== PC P-39:10 ==

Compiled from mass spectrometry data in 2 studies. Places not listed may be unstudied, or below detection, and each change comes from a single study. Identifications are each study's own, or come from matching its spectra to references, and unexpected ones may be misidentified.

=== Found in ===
- mPDAC1 cells (Mus musculus) — 1 study
- pancreatic cancer cells (Mus musculus) — 1 study
- liver (Mus musculus) — 1 study
- brain (Mus musculus) — 1 study

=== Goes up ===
- mouse mPDAC1 pancreatic cancer cells cultured in TIFM (tumor interstitial fluid medium) | tung oil-BSA vs fatty acid-free BSA, cells in TIFM | 1.8-fold (n=3)